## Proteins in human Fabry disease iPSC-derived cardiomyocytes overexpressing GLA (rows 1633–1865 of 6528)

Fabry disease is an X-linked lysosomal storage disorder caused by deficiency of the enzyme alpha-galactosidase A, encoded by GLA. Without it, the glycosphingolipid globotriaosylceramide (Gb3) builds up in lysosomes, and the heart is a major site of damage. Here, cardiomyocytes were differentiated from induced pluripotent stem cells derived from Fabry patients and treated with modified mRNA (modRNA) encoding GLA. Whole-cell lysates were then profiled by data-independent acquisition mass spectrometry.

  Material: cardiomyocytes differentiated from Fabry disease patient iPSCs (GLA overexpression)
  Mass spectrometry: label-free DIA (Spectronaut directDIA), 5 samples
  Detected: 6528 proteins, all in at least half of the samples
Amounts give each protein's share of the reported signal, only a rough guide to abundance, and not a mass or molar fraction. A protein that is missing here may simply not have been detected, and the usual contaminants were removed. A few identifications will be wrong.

| rank | gene | description | abundance (ppm) |
| --- | --- | --- | --- |
| 1633 | MYO18A | Unconventional myosin-XVIIIa | 69 |
| 1634 | G3BP1 | Ras GTPase-activating protein-binding protein 1 | 69 |
| 1635 | POLR2C | DNA-directed RNA polymerase II subunit RPB3 | 69 |
| 1636 | EDIL3 | EGF-like repeat and discoidin I-like domain-containing protein 3 | 69 |
| 1637 | ARSA | Arylsulfatase A | 69 |
| 1638 | SARS2 | Serine--tRNA ligase, mitochondrial | 69 |
| 1639 | RECQL | ATP-dependent DNA helicase Q1 | 69 |
| 1640 | POR | NADPH--cytochrome P450 reductase | 69 |
| 1641 | FAHD2A | Oxaloacetate tautomerase FAHD2A, mitochondrial | 69 |
| 1642 | USP9X | Ubiquitin carboxyl-terminal hydrolase 9X | 69 |
| 1643 | LNPEP | Leucyl-cystinyl aminopeptidase | 69 |
| 1644 | DNAJA3 | DnaJ homolog subfamily A member 3, mitochondrial | 69 |
| 1645 | ARHGEF17 | Rho guanine nucleotide exchange factor 17 | 69 |
| 1646 | TTLL12 | Tubulin--tyrosine ligase-like protein 12 | 69 |
| 1647 | FTH1 | Ferritin heavy chain | 69 |
| 1648 | AGL | Glycogen debranching enzyme | 69 |
| 1649 | SRRM2 | Serine/arginine repetitive matrix protein 2 | 68 |
| 1650 | EPHA2 | Ephrin type-A receptor 2 | 68 |
| 1651 | CEP170 | Centrosomal protein of 170 kDa | 68 |
| 1652 | SRSF11 | Serine/arginine-rich splicing factor 11 | 68 |
| 1653 | EPS8L2 | Epidermal growth factor receptor kinase substrate 8-like protein 2 | 68 |
| 1654 | PBRM1 | Protein polybromo-1 | 68 |
| 1655 | CYC1 | Cytochrome c1, heme protein, mitochondrial | 68 |
| 1656 | SMARCD2 | SWI/SNF-related matrix-associated actin-dependent regulator of chromatin subfamily D member 2 | 68 |
| 1657 | MT-CYB | Cytochrome b | 68 |
| 1658 | SEC23B | Protein transport protein Sec23B | 68 |
| 1659 | ACSL1 | Long-chain-fatty-acid--CoA ligase 1 | 68 |
| 1660 | ERLIN2 | Erlin-2 | 68 |
| 1661 | TXLNG | Gamma-taxilin | 67 |
| 1662 | MMP14 | Matrix metalloproteinase-14 | 67 |
| 1663 | LOXL2 | Lysyl oxidase homolog 2 | 67 |
| 1664 | ABCD3 | ATP-binding cassette sub-family D member 3 | 67 |
| 1665 | ECE1 | Endothelin-converting enzyme 1 | 67 |
| 1666 | ACOT7 | Cytosolic acyl coenzyme A thioester hydrolase | 67 |
| 1667 | TIMM50 | Mitochondrial import inner membrane translocase subunit TIM50 | 67 |
| 1668 | THBS2 | Thrombospondin-2 | 67 |
| 1669 | AGK | Acylglycerol kinase, mitochondrial | 67 |
| 1670 | NUDT16 | U8 snoRNA-decapping enzyme | 66 |
| 1671 | AP3S1 | AP-3 complex subunit sigma-1 | 66 |
| 1672 | SPTB | Spectrin beta chain, erythrocytic | 66 |
| 1673 | FOXC2 | Forkhead box protein C2 | 66 |
| 1674 | UBFD1 | Ubiquitin domain-containing protein UBFD1 | 66 |
| 1675 | PDLIM2 | PDZ and LIM domain protein 2 | 66 |
| 1676 | FNTA | Protein farnesyltransferase/geranylgeranyltransferase type-1 subunit alpha | 66 |
| 1677 | MPDU1 | Mannose-P-dolichol utilization defect 1 protein | 66 |
| 1678 | MBNL1 | Muscleblind-like protein 1 | 66 |
| 1679 | ITGB5 | Integrin beta-5 | 66 |
| 1680 | ANKRD1 | Ankyrin repeat domain-containing protein 1 | 66 |
| 1681 | TPP2 | Tripeptidyl-peptidase 2 | 66 |
| 1682 | ARHGEF2 | Rho guanine nucleotide exchange factor 2 | 66 |
| 1683 | ALDH16A1 | Aldehyde dehydrogenase family 16 member A1 | 66 |
| 1684 | PPID | Peptidyl-prolyl cis-trans isomerase D | 66 |
| 1685 | EXOC2 | Exocyst complex component 2 | 66 |
| 1686 | EIF5B | Eukaryotic translation initiation factor 5B | 66 |
| 1687 | LRRC40 | Leucine-rich repeat-containing protein 40 | 66 |
| 1688 | PMPCA | Mitochondrial-processing peptidase subunit alpha | 66 |
| 1689 | SORBS3 | Vinexin | 66 |
| 1690 | MAN2B1 | Lysosomal alpha-mannosidase | 65 |
| 1691 | CSNK1A1 | Casein kinase I isoform alpha | 65 |
| 1692 | QDPR | Dihydropteridine reductase | 65 |
| 1693 | ACAD9 | Complex I assembly factor ACAD9, mitochondrial | 65 |
| 1694 | NRBP1 | Nuclear receptor-binding protein | 65 |
| 1695 | KPNA6 | Importin subunit alpha-7 | 65 |
| 1696 | RBM39 | RNA-binding protein 39 | 65 |
| 1697 | RPS26 | Small ribosomal subunit protein eS26 | 65 |
| 1698 | CGNL1 | Cingulin-like protein 1 | 65 |
| 1699 | MFN2 | Mitofusin-2 | 65 |
| 1700 | PRPSAP2 | Phosphoribosyl pyrophosphate synthase-associated protein 2 | 65 |
| 1701 | FSTL1 | Follistatin-related protein 1 | 65 |
| 1702 | ATP13A1 | Endoplasmic reticulum transmembrane helix translocase | 65 |
| 1703 | FKBP14 | Peptidyl-prolyl cis-trans isomerase FKBP14 | 64 |
| 1704 | CPT2 | Carnitine O-palmitoyltransferase 2, mitochondrial | 64 |
| 1705 | NECAP2 | Adaptin ear-binding coat-associated protein 2 | 64 |
| 1706 | MYH11 | Myosin-11 | 64 |
| 1707 | ALDH3A2 | Aldehyde dehydrogenase family 3 member A2 | 64 |
| 1708 | CBS | Cystathionine beta-synthase | 64 |
| 1709 | TNPO3 | Transportin-3 | 64 |
| 1710 | ATP6V1E1 | V-type proton ATPase subunit E 1 | 64 |
| 1711 | ACOX3 | Peroxisomal acyl-coenzyme A oxidase 3 | 64 |
| 1712 | SNX9 | Sorting nexin-9 | 64 |
| 1713 | ENY2 | Transcription and mRNA export factor ENY2 | 64 |
| 1714 | SH3GL1 | Endophilin-A2 | 64 |
| 1715 | ARSB | Arylsulfatase B | 64 |
| 1716 | MRE11 | Double-strand break repair protein MRE11 | 64 |
| 1717 | FHL3 | Four and a half LIM domains protein 3 | 64 |
| 1718 | SLC25A13 | Electrogenic aspartate/glutamate antiporter SLC25A13, mitochondrial | 64 |
| 1719 | MRPL47 | Large ribosomal subunit protein uL29m | 63 |
| 1720 | CDC5L | Cell division cycle 5-like protein | 63 |
| 1721 | EFHD1 | EF-hand domain-containing protein D1 | 63 |
| 1722 | REEP5 | Receptor expression-enhancing protein 5 | 63 |
| 1723 | UTRN | Utrophin | 63 |
| 1724 | FDXR | NADPH:adrenodoxin oxidoreductase, mitochondrial | 63 |
| 1725 | TKFC | Triokinase/FMN cyclase | 63 |
| 1726 | OSTF1 | Osteoclast-stimulating factor 1 | 63 |
| 1727 | LACTB | Serine beta-lactamase-like protein LACTB, mitochondrial | 63 |
| 1728 | SAE1 | SUMO-activating enzyme subunit 1 | 63 |
| 1729 | EEA1 | Early endosome antigen 1 | 63 |
| 1730 | ABHD10 | Palmitoyl-protein thioesterase ABHD10, mitochondrial | 63 |
| 1731 | TWF1 | Twinfilin-1 | 63 |
| 1732 | SUN2 | SUN domain-containing protein 2 | 63 |
| 1733 | NAA15 | N-alpha-acetyltransferase 15, NatA auxiliary subunit | 63 |
| 1734 | SFRP1 | Secreted frizzled-related protein 1 | 63 |
| 1735 | TRMT10C | tRNA methyltransferase 10 homolog C | 63 |
| 1736 | PBDC1 | Protein PBDC1 | 63 |
| 1737 | RPL34 | Large ribosomal subunit protein eL34 | 63 |
| 1738 | COPS3 | COP9 signalosome complex subunit 3 | 62 |
| 1739 | CACNA2D1 | Voltage-dependent calcium channel subunit alpha-2/delta-1 | 62 |
| 1740 | CUL3 | Cullin-3 | 62 |
| 1741 | BUB3 | Mitotic checkpoint protein BUB3 | 62 |
| 1742 | DCN | Decorin | 62 |
| 1743 | FIP1L1 | Pre-mRNA 3'-end-processing factor FIP1 | 62 |
| 1744 | SBDS | Ribosome maturation protein SBDS | 62 |
| 1745 | HSPB3 | Heat shock protein beta-3 | 62 |
| 1746 | ARF6 | ADP-ribosylation factor 6 | 62 |
| 1747 | MRPS35 | Small ribosomal subunit protein mS35 | 62 |
| 1748 | PEF1 | Peflin | 62 |
| 1749 | PDIA5 | Protein disulfide-isomerase A5 | 62 |
| 1750 | THOP1 | Thimet oligopeptidase | 62 |
| 1751 | DCUN1D5 | DCN1-like protein 5 | 62 |
| 1752 | YAP1 | Transcriptional coactivator YAP1 | 62 |
| 1753 | DAP3 | Small ribosomal subunit protein mS29 | 62 |
| 1754 | NEK7 | Serine/threonine-protein kinase Nek7 | 61 |
| 1755 | TCERG1 | Transcription elongation regulator 1 | 61 |
| 1756 | SUGP2 | SURP and G-patch domain-containing protein 2 | 61 |
| 1757 | YES1 | Tyrosine-protein kinase Yes | 61 |
| 1758 | MAP4K4 | Mitogen-activated protein kinase kinase kinase kinase 4 | 61 |
| 1759 | GSTM2 | Glutathione S-transferase Mu 2 | 61 |
| 1760 | NAPG | Gamma-soluble NSF attachment protein | 61 |
| 1761 | PTBP2 | Polypyrimidine tract-binding protein 2 | 61 |
| 1762 | STK39 | STE20/SPS1-related proline-alanine-rich protein kinase | 61 |
| 1763 | NIPSNAP2 | Protein NipSnap homolog 2 | 61 |
| 1764 | EDC4 | Enhancer of mRNA-decapping protein 4 | 61 |
| 1765 | CNOT1 | CCR4-NOT transcription complex subunit 1 | 61 |
| 1766 | SF3A1 | Splicing factor 3A subunit 1 | 61 |
| 1767 | ITGB6 | Integrin beta-6 | 60 |
| 1768 | BAG6 | Large proline-rich protein BAG6 | 60 |
| 1769 | GOLGA2 | Golgin subfamily A member 2 | 60 |
| 1770 | ERC1 | ELKS/Rab6-interacting/CAST family member 1 | 60 |
| 1771 | VPS29 | Vacuolar protein sorting-associated protein 29 | 60 |
| 1772 | CBFB | Core-binding factor subunit beta | 60 |
| 1773 | STRN | Striatin | 60 |
| 1774 | GRB2 | Growth factor receptor-bound protein 2 | 60 |
| 1775 | MYO6 | Unconventional myosin-VI | 60 |
| 1776 | OCIAD1 | OCIA domain-containing protein 1 | 60 |
| 1777 | SLC16A3 | Monocarboxylate transporter 4 | 60 |
| 1778 | STK24 | Serine/threonine-protein kinase 24 | 60 |
| 1779 | LXN | Latexin | 60 |
| 1780 | ADSS2 | Adenylosuccinate synthetase isozyme 2 | 60 |
| 1781 | SNX5 | Sorting nexin-5 | 60 |
| 1782 | MATN2 | Matrilin-2 | 60 |
| 1783 | MSH2 | DNA mismatch repair protein Msh2 | 60 |
| 1784 | PTPN11 | Tyrosine-protein phosphatase non-receptor type 11 | 60 |
| 1785 | CAMSAP2 | Calmodulin-regulated spectrin-associated protein 2 | 60 |
| 1786 | GTF2F2 | General transcription factor IIF subunit 2 | 60 |
| 1787 | ENDOD1 | Endonuclease domain-containing 1 protein | 60 |
| 1788 | NRAS | GTPase NRas | 59 |
| 1789 | GUSB | Beta-glucuronidase | 59 |
| 1790 | NRP1 | Neuropilin-1 | 59 |
| 1791 | SMIM20 | Small integral membrane protein 20 | 59 |
| 1792 | DNAJC13 | DnaJ homolog subfamily C member 13 | 59 |
| 1793 | BOP1 | Ribosome biogenesis protein BOP1 | 59 |
| 1794 | GBF1 | Golgi-specific brefeldin A-resistance guanine nucleotide exchange factor 1 | 59 |
| 1795 | AP5S1 | AP-5 complex subunit sigma-1 | 59 |
| 1796 | ARL1 | ADP-ribosylation factor-like protein 1 | 59 |
| 1797 | IDH3G | Isocitrate dehydrogenase [NAD] subunit gamma, mitochondrial | 59 |
| 1798 | RAD23A | UV excision repair protein RAD23 homolog A | 59 |
| 1799 | SNX27 | Sorting nexin-27 | 59 |
| 1800 | GSTK1 | Glutathione S-transferase kappa 1 | 59 |
| 1801 | CARM1 | Histone-arginine methyltransferase CARM1 | 59 |
| 1802 | OTUD7B | OTU domain-containing protein 7B | 59 |
| 1803 | SLK | STE20-like serine/threonine-protein kinase | 59 |
| 1804 | RANGAP1 | Ran GTPase-activating protein 1 | 59 |
| 1805 | SORD | Sorbitol dehydrogenase | 59 |
| 1806 | LETM1 | Mitochondrial proton/calcium exchanger protein | 59 |
| 1807 | CDH13 | Cadherin-13 | 58 |
| 1808 | OGT | UDP-N-acetylglucosamine--peptide N-acetylglucosaminyltransferase 110 kDa subunit | 58 |
| 1809 | EIF2AK2 | Interferon-induced, double-stranded RNA-activated protein kinase | 58 |
| 1810 | VAV2 | Guanine nucleotide exchange factor VAV2 | 58 |
| 1811 | SYNJ2BP-COX16 | SYNJ2BP-COX16 readthrough, Cytochrome c oxidase assembly protein COX16 homolog, mitochondrial | 58 |
| 1812 | PITPNM1 | Membrane-associated phosphatidylinositol transfer protein 1 | 58 |
| 1813 | GALK1 | Galactokinase | 58 |
| 1814 | DYNLL1 | Dynein light chain 1, cytoplasmic | 58 |
| 1815 | SCP2 | Sterol carrier protein 2 | 58 |
| 1816 | PTCD3 | Small ribosomal subunit protein mS39 | 58 |
| 1817 | DDX19A | ATP-dependent RNA helicase DDX19A | 58 |
| 1818 | KYAT3 | Kynurenine--oxoglutarate transaminase 3 | 58 |
| 1819 | HIBCH | 3-hydroxyisobutyryl-CoA hydrolase, mitochondrial | 58 |
| 1820 | ITSN1 | Intersectin-1 | 58 |
| 1821 | OSBP | Oxysterol-binding protein 1 | 58 |
| 1822 | GPC4 | Glypican-4 | 58 |
| 1823 | NUBP1 | Cytosolic Fe-S cluster assembly factor NUBP1 | 58 |
| 1824 | ADPRS | ADP-ribosylhydrolase ARH3 | 58 |
| 1825 | LEO1 | RNA polymerase-associated protein LEO1 | 58 |
| 1826 | GAPVD1 | GTPase-activating protein and VPS9 domain-containing protein 1 | 58 |
| 1827 | LARP1 | La-related protein 1 | 58 |
| 1828 | TIA1 | Cytotoxic granule associated RNA binding protein TIA1 | 58 |
| 1829 | SNRPD1 | Small nuclear ribonucleoprotein Sm D1 | 58 |
| 1830 | SYVN1 | E3 ubiquitin-protein ligase synoviolin | 58 |
| 1831 | PYGL | Glycogen phosphorylase, liver form | 58 |
| 1832 | GCLC | Glutamate--cysteine ligase catalytic subunit | 58 |
| 1833 | ANO6 | Anoctamin-6 | 58 |
| 1834 | CHCHD3 | MICOS complex subunit MIC19 | 58 |
| 1835 | KSR1 | Kinase suppressor of Ras 1 | 58 |
| 1836 | DHX36 | ATP-dependent DNA/RNA helicase DHX36 | 58 |
| 1837 | PRPF4 | U4/U6 small nuclear ribonucleoprotein Prp4 | 58 |
| 1838 | KIF2A | Kinesin-like protein KIF2A | 57 |
| 1839 | PCCA | Propionyl-CoA carboxylase alpha chain, mitochondrial | 57 |
| 1840 | MRPL13 | Large ribosomal subunit protein uL13m | 57 |
| 1841 | OPA1 | Dynamin-like GTPase OPA1, mitochondrial | 57 |
| 1842 | DAG1 | Dystroglycan 1 | 57 |
| 1843 | NAXE | NAD(P)H-hydrate epimerase | 57 |
| 1844 | COPS6 | COP9 signalosome complex subunit 6 | 57 |
| 1845 | EIF2B3 | Translation initiation factor eIF2B subunit gamma | 57 |
| 1846 | PLXNB2 | Plexin-B2 | 57 |
| 1847 | PURA | Transcriptional activator protein Pur-alpha | 57 |
| 1848 | SF1 | Splicing factor 1 | 57 |
| 1849 | ACTL6A | Actin-like protein 6A | 57 |
| 1850 | PTGFRN | Prostaglandin F2 receptor negative regulator | 57 |
| 1851 | PRPF6 | Pre-mRNA-processing factor 6 | 57 |
| 1852 | GRPEL1 | GrpE protein homolog 1, mitochondrial | 57 |
| 1853 | EMC3 | ER membrane protein complex subunit 3 | 57 |
| 1854 | MCM7 | DNA replication licensing factor MCM7 | 57 |
| 1855 | PSMF1 | Proteasome inhibitor PI31 subunit | 57 |
| 1856 | HOOK3 | Protein Hook homolog 3 | 57 |
| 1857 | BUD31 | Protein BUD31 homolog | 56 |
| 1858 | CAB39 | Calcium-binding protein 39 | 56 |
| 1859 | DMD | Dystrophin | 56 |
| 1860 | UCHL5 | Ubiquitin carboxyl-terminal hydrolase isozyme L5 | 56 |
| 1861 | PHLDB1 | Pleckstrin homology-like domain family B member 1 | 56 |
| 1862 | FXR2 | RNA-binding protein FXR2 | 56 |
| 1863 | AP3M1 | AP-3 complex subunit mu-1 | 56 |
| 1864 | PRKACB | cAMP-dependent protein kinase catalytic subunit beta | 56 |
| 1865 | ALDOC | Fructose-bisphosphate aldolase C | 56 |